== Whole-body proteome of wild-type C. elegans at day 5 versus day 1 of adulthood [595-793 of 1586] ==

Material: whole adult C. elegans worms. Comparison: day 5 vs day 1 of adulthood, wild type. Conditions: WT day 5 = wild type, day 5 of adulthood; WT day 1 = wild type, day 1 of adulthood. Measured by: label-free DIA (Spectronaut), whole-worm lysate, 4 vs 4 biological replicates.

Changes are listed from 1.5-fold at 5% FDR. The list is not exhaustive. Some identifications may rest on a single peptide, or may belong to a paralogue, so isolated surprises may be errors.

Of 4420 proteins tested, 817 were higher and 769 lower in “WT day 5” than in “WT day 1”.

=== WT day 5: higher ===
CELE_F02E9.10 (WD_REPEATS_REGION domain-containing protein): 2.3x, 4/4 agree; fahd-1 (Oxaloacetate tautomerase fahd-1, mitochondrial): 2.3x, 4/4 agree; qns-1 (Glutamine-dependent NAD(+) synthetase): 2.3x, 4/4 agree; CELE_F54D8.6 (C2H2-type domain-containing protein): 2.3x, 4/4 agree; ned-8 (Ubiquitin-like protein NEDD8): 2.3x, 4/4 agree; Y45F10C.2/C08F11.12 (UPF0375 protein Y45F10C.2): 2.3x, 4/4 agree; CELE_F52B11.5 (FTH domain-containing protein): 2.3x, 4/4 agree; clec-85 (C-type LECtin): 2.3x, 4/4 agree; nep-1 (Neprilysin-1): 2.3x, 4/4 agree; CELE_F08D12.7 (T20D4.11-like domain-containing protein): 2.3x, 4/4 agree; hpl-2 (Chromobox protein homolog hpl-2): 2.3x, 4/4 agree; gad-3 (Probable aldehyde oxidase gad-3): 2.3x, 4/4 agree; npp-21 (Nuclear Pore complex Protein): 2.3x, 4/4 agree; dod-18 (Downstream Of DAF-16 (Regulated by DAF-16)): 2.3x, 4/4 agree; C25E10.10 (TIL domain-containing protein): 2.3x, 4/4 agree; ssq-1 (Sperm-Specific family, class Q): 2.3x, 4/4 agree; Y47D3A.21 (Density-regulated protein homolog): 2.3x, 4/4 agree; cht-3 (Chitinase-like protein C25A8.4): 2.3x, 4/4 agree; chdp-1 (Calponin homology domain-containing protein): 2.3x, 4/4 agree; snr-6 (Probable small nuclear ribonucleoprotein E): 2.3x, 4/4 agree; snr-7 (Probable small nuclear ribonucleoprotein G): 2.3x, 4/4 agree; rla-2 (Ribosomal protein, Large subunit, Acidic (P1)): 2.3x, 4/4 agree; 5N226 (Putative low density lipoprotein receptor associated protein (37.4 kD)): 2.3x, 4/4 agree; CELE_F22D6.2 (AN1-type domain-containing protein): 2.3x, 4/4 agree; CELE_H29C22.1 (NTF2-like domain-containing protein): 2.3x, 4/4 agree; ttr-33 (Transthyretin-like protein 33): 2.3x, 4/4 agree; mua-6 (Intermediate filament protein ifa-2): 2.3x, 4/4 agree.
CELE_Y32F6A.5 (Retinoid-inducible serine carboxypeptidase): 2.2x, 4/4 agree; CELE_F55F3.2 (Carboxylic ester hydrolase): 2.2x, 4/4 agree; fipp-1 (Factor Interacting with Poly(A) Polymerase): 2.2x, 4/4 agree; mdt-29 (Mediator of RNA polymerase II transcription subunit 29): 2.2x, 4/4 agree; maph-1.3 (Microtubule-Associated Protein Homolog): 2.2x, 4/4 agree; Y37D8A.2 (Putative phospholipase B-like 1): 2.2x, 4/4 agree; snu-23 (Putative zinc finger matrin-type protein snu-23): 2.2x, 4/4 agree; egl-3 (Neuroendocrine convertase 2): 2.2x, 3/3 agree; eif-3.j (Eukaryotic Initiation Factor): 2.2x, 4/4 agree; ule-2 (Uterine Lumin Expressed/locailized): 2.2x, 4/4 agree; CELE_F26E4.2 (Tnp_DDE_dom domain-containing protein): 2.2x, 4/4 agree; grp-1 (GTP exchange factor for ARFs 1): 2.2x, 3/3 agree; C18D11.3 (Fcf2 domain-containing protein): 2.2x, 4/4 agree; icd-2 (Inhibitor of Cell Death): 2.2x, 4/4 agree; cpg-4 (Chondroitin proteoglycan 4): 2.2x, 4/4 agree; pfd-6 (Probable prefoldin subunit 6): 2.2x, 4/4 agree; snpn-1 (SNAPIN protein homolog): 2.2x, 4/4 agree; fkb-1 (Peptidylprolyl isomerase): 2.2x, 4/4 agree; efhd-1 (EF HanD calcium binding protein): 2.2x, 4/4 agree; ttr-46 (Transthyretin-like protein 46): 2.2x, 4/4 agree; CELE_F25H9.6 (Flavoprotein domain-containing protein): 2.2x, 4/4 agree; ppt-1 (Palmitoyl-protein thioesterase 1): 2.2x, 4/4 agree; pfd-2 (Prefoldin subunit 2): 2.2x, 4/4 agree; C41G11.1 (Calcineurin-like phosphoesterase domain-containing protein): 2.2x, 4/4 agree; CELE_F25E2.2 (Abnormal cell migration protein 18-like fibronectin type I domain-containing protein): 2.2x, 4/4 agree; CELE_D1086.3 (T20D4.11-like domain-containing protein): 2.2x, 4/4 agree; CELE_F15A4.6 (ShKT domain-containing protein): 2.2x, 4/4 agree.
CELE_F27E5.7 (DUF2147 domain-containing protein): 2.2x, 4/4 agree; iars-2 (Isoleucyl Amino-acyl tRNA Synthetase): 2.2x, 4/4 agree; CELE_T24H7.3 (GSKIP domain-containing protein): 2.2x, 4/4 agree; lsm-8 (LSM Sm-like protein): 2.2x, 4/4 agree; snr-5 (Probable small nuclear ribonucleoprotein F): 2.2x, 4/4 agree; C32D5.8 (protein-disulfide reductase): 2.2x, 4/4 agree; CELE_Y37B11A.3 (Citrate transport protein): 2.2x, 4/4 agree; rpb-12 (RNA Polymerase II (B) subunit): 2.2x, 4/4 agree; CELE_F09F7.6 (Ferritin): 2.2x, 4/4 agree; mlc-5 (Myosin-2 essential light chain): 2.2x, 4/4 agree; K10D2.5 (Uncharacterized protein K10D2.5): 2.2x, 4/4 agree; cey-1 (C. Elegans Y-box): 2.2x, 4/4 agree; dpf-3 (Dipeptidyl Peptidase Four (IV) family): 2.2x, 4/4 agree; CELE_F35E12.10 (CUB-like domain-containing protein): 2.2x, 4/4 agree; gei-15 (GEX Interacting protein): 2.2x, 4/4 agree; otub-1 (Ubiquitin thioesterase otubain-like): 2.1x, 4/4 agree; dnj-23 (DNaJ domain (Prokaryotic heat shock protein)): 2.1x, 4/4 agree; syf-2 (Pre-mRNA-splicing factor syf-2): 2.1x, 4/4 agree; cle-1 (CLE-1C protein): 2.1x, 4/4 agree; far-1 (Fatty-acid and retinol-binding protein 1): 2.1x, 4/4 agree; cwc-15 (Spliceosome-associated protein CWC15 homolog): 2.1x, 4/4 agree; CELE_Y43F8B.1 (Prion-like-(Q/N-rich)-domain-bearing protein): 2.1x, 4/4 agree; lin-37 (Uncharacterized protein): 2.1x, 4/4 agree; vit-5 (Vitellogenin-5): 2.1x, 4/4 agree; sfa-1 (SF1 protein): 2.1x, 4/4 agree; CELE_T10G3.3 (Abnormal cell migration protein 18-like fibronectin type I domain-containing protein): 2.1x, 4/4 agree; lin-5 (Spindle apparatus protein lin-5): 2.1x, 4/4 agree.
CELE_Y119D3B.12 (LUC7 related splicing factor homolog): 2.1x, 4/4 agree; CELE_T04G9.7 (DUF148 domain-containing protein): 2.1x, 4/4 agree; CELE_ZK970.7 (SXP/RAL-2 family protein Ani s 5-like cation-binding domain-containing protein): 2.1x, 4/4 agree; hmg-12 (High mobility group protein hmg-12): 2.1x, 4/4 agree; swsn-3 (SWI/SNF nucleosome remodeling complex component): 2.1x, 4/4 agree; adss-1 (Adenylosuccinate synthetase): 2.1x, 4/4 agree; snap-29 (Soluble NSF attachment protein 29): 2.1x, 4/4 agree; CELE_ZK813.2 (Neuropeptide-Like Protein): 2.1x, 4/4 agree; unc-98 (Zinc finger protein unc-98): 2.1x, 4/4 agree; knl-3 (Kinetochore NuLl): 2.1x, 4/4 agree; hpo-6 (CUB_2 domain-containing protein): 2.1x, 4/4 agree; CELE_Y44A6D.2 (Antitoxin): 2.1x, 4/4 agree; CELE_T19B10.2 (DUF19 domain-containing protein): 2.1x, 4/4 agree; dro-1 (DR1 (One) transcription factor family): 2.1x, 4/4 agree; knl-1 (Outer kinetochore KNL1 complex subunit knl-1): 2.1x, 4/4 agree; wdr-5.1 (WD repeat-containing protein wdr-5.1): 2.1x, 4/4 agree; CELE_T09F3.2 (Carrier protein (C2)): 2.1x, 4/4 agree; hint-3 (HIstidiNe Triad nucleotide-binding protein): 2.1x, 4/4 agree; lect-2 (Leukocyte cell-derived chemotaxin-2 homolog): 2.1x, 4/4 agree.

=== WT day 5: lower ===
acs-14 (Fatty Acid CoA Synthetase family): 2.3x, 4/4 agree; cchl-1 (Probable holocytochrome-c-type synthase): 2.3x, 4/4 agree; rpl-8 (Large ribosomal subunit protein uL2): 2.3x, 4/4 agree; spl-1 (Sphingosine-1-phosphate lyase): 2.3x, 4/4 agree; pud-4 (Protein Up-regulated in Daf-2(Gf)): 2.3x, 4/4 agree; coq-8 (Atypical kinase coq-8, mitochondrial): 2.3x, 4/4 agree; rps-5 (Small ribosomal subunit protein uS7): 2.3x, 4/4 agree; lron-7 (ELRR (Extracellular Leucine-Rich Repeat) ONly): 2.3x, 4/4 agree; C27F2.4 (Methyltransferase BUD23): 2.3x, 4/4 agree; rpl-36A (Large ribosomal subunit protein eL42): 2.3x, 4/4 agree; ugt-12 (UDP-GlucuronosylTransferase): 2.3x, 4/4 agree; glh-1 (ATP-dependent RNA helicase glh-1): 2.3x, 4/4 agree; mct-3 (MonoCarboxylate Transporter family): 2.3x, 4/4 agree; dhs-24 (DeHydrogenases, Short chain): 2.3x, 4/4 agree; unc-1 (Protein unc-1): 2.3x, 4/4 agree; vps-33.1 (Vacuolar protein sorting-associated protein 33A): 2.2x, 4/4 agree; pro-2 (Nucleolar complex protein 2 homolog): 2.2x, 2/2 agree; rpac-40 (RNA Polymerase I/III (A/C) shared subunit): 2.2x, 4/4 agree; rskn-2 (Putative ribosomal protein S6 kinase alpha-2): 2.2x, 4/4 agree; CELE_F17B5.1 (protein-disulfide reductase): 2.2x, 4/4 agree; CELE_Y38C1AA.7 (DUF7087 domain-containing protein): 2.2x, 4/4 agree.
CELE_Y87G2A.13 (Lysosomal cobalamin transporter): 2.2x, 3/3 agree; ifo-1 (Intermediate Filament Organize): 2.2x, 4/4 agree; rpl-14 (Ribosomal Protein, Large subunit): 2.2x, 4/4 agree; ddx-15 (Pre-mRNA-splicing factor ATP-dependent RNA helicase ddx-15): 2.2x, 4/4 agree; rps-14 (Small ribosomal subunit protein uS11): 2.2x, 4/4 agree; lys-1 (Lysozyme-like protein 1): 2.2x, 4/4 agree; apy-1 (Apyrase apy-1): 2.2x, 4/4 agree; abcf-3 (ABC transporter, class F): 2.2x, 4/4 agree; mrpl-22 (Mitochondrial Ribosomal Protein, Large): 2.2x, 4/4 agree; CELE_T21F4.1 (Uncharacterized protein): 2.2x, 4/4 agree; prdx-6 (PeRoxireDoXin): 2.2x, 4/4 agree; Y48A6B.3 (Putative H/ACA ribonucleoprotein complex subunit 2-like protein): 2.2x, 4/4 agree; CELE_K11B4.1 (Ig-like domain-containing protein): 2.2x, 4/4 agree; ZK512.2 (Probable ATP-dependent RNA helicase DDX55 homolog): 2.2x, 4/4 agree; CELE_F37H8.3 (HAD family phosphatase): 2.2x, 4/4 agree; daf-22 (Non-specific lipid-transfer protein-like 2): 2.2x, 4/4 agree; mppb-1 (Mitochondrial-processing peptidase subunit beta): 2.2x, 4/4 agree; CELE_Y53G8AR.8 (ATP synthase subunit s-like protein): 2.2x, 3/3 agree; C23H3.2 (DUF3810 domain-containing protein): 2.2x, 4/4 agree; dre-1 (F-box protein dre-1): 2.2x, 4/4 agree; erp-1 (Endophilin-Related Protein): 2.2x, 4/4 agree.
rpl-35A (Large ribosomal subunit protein eL33): 2.2x, 4/4 agree; CELE_R166.2 (Cleft lip and palate transmembrane protein 1 homolog): 2.2x, 4/4 agree; lec-10 (Galectin): 2.2x, 4/4 agree; bcs-1 (BCS1 (Mitochondrial chaperone) homolog): 2.2x, 4/4 agree; cgp-1 (GTP-binding protein cgp-1): 2.2x, 4/4 agree; pmt-1 (Phosphoethanolamine N-methyltransferase 1): 2.2x, 4/4 agree; gst-28 (Glutathione S-Transferase): 2.1x, 4/4 agree; CELE_K11H12.8 (Growth hormone-inducible transmembrane protein): 2.1x, 4/4 agree; cka-1 (Choline Kinase A): 2.1x, 4/4 agree; mrpl-54 (Mitochondrial Ribosomal Protein, Large): 2.1x, 4/4 agree; K02F3.2 (Probable calcium-binding mitochondrial carrier K02F3.2): 2.1x, 4/4 agree; inx-12 (Innexin-12): 2.1x, 4/4 agree; gly-10 (Putative polypeptide N-acetylgalactosaminyltransferase 10): 2.1x, 4/4 agree; gfm-1 (Elongation factor G, mitochondrial): 2.1x, 4/4 agree; csr-1 (Chromosome-Segregation and RNAi deficient): 2.1x, 4/4 agree; ftn-2 (Ferritin): 2.1x, 4/4 agree; CELE_M03F8.3 (Pre-mRNA-splicing factor Syf1/CRNKL1-like C-terminal HAT-repeats domain-containing protein): 2.1x, 4/4 agree; fars-1 (Phenylalanyl Amino-acyl tRNA Synthetase): 2.1x, 4/4 agree; rps-4 (Small ribosomal subunit protein eS4): 2.1x, 4/4 agree; nol-56 (Nucleolar protein 56): 2.1x, 4/4 agree; CELE_K11H12.7 (Protein sleepless): 2.1x, 4/4 agree.
prdh-1 (Proline dehydrogenase 1, mitochondrial): 2.1x, 4/4 agree; C55A6.12 (THAP4-like heme-binding beta-barrel domain-containing protein): 2.1x, 4/4 agree; mrpl-15 (Mitochondrial Ribosomal Protein, Large): 2.1x, 4/4 agree; mrps-24 (Small ribosomal subunit protein uS3m): 2.1x, 4/4 agree; gst-26 (Glutathione S-Transferase): 2.1x, 4/4 agree; tag-321 (Transmembrane protein 65): 2.1x, 2/2 agree; apb-1 (AP complex subunit beta): 2.1x, 4/4 agree; CELE_K07F5.15 (Leydig cell tumor 10 kDa protein homolog): 2.1x, 4/4 agree; elpc-3 (Elongator complex protein 3): 2.1x, 4/4 agree; cah-6 (Carbonic AnHydrase): 2.1x, 3/3 agree; gfi-1 (GEI-4 (Four) Interacting protein): 2.1x, 4/4 agree; CELE_K04C2.2 (DNA polymerase V): 2.1x, 4/4 agree; CELE_W08E12.7 (Peptidase M24 domain-containing protein): 2.1x, 4/4 agree; CELE_W06E11.1 (RNB domain-containing protein): 2.1x, 3/3 agree; ima-3 (Importin subunit alpha-3): 2.1x, 4/4 agree; npp-25 (Transmembrane protein 33 homolog): 2.1x, 4/4 agree; mif-2 (MIF-like protein mif-2): 2.1x, 4/4 agree; C44B7.11 (Putative endoplasmic reticulum metallopeptidase 1-B): 2.1x, 4/4 agree; byn-1 (Uncharacterized protein byn-1): 2.1x, 4/4 agree; C49A9.9 (FHA domain-containing protein): 2.1x, 4/4 agree; mans-2 (Mannosyl-oligosaccharide 1,2-alpha-mannosidase mans-2): 2.1x, 4/4 agree.
dpyd-1 (Dihydropyrimidine dehydrogenase [NADP(+)]): 2.1x, 4/4 agree; txl-1 (ThioredoXin-Like): 2.1x, 4/4 agree; txdc-9 (Thioredoxin domain-containing protein 9): 2.1x, 4/4 agree; ugt-22 (UDP-glucuronosyltransferase): 2.1x, 4/4 agree; ZK512.4 (Signal recognition particle 9 kDa protein): 2.1x, 4/4 agree; ech-5 (Enoyl-CoA Hydratase): 2.1x, 4/4 agree; CELE_Y57A10A.27 (Armadillo repeat-containing protein 4): 2.1x, 4/4 agree; fasn-1 (Fatty Acid SyNthase): 2.1x, 4/4 agree; ncx-1 (Na/Ca eXchangers): 2.1x, 4/4 agree; hpo-5 (GPI transamidase component PIG-S): 2.1x, 4/4 agree; ZK1127.4 (Protein BCCIP homolog): 2.1x, 4/4 agree; thn-2 (THaumatiN family): 2.1x, 4/4 agree; rpl-7 (Large ribosomal subunit protein uL30): 2.1x, 4/4 agree; gst-13 (Glutathione S-Transferase): 2.1x, 4/4 agree; rps-6 (Small ribosomal subunit protein eS6): 2x, 4/4 agree.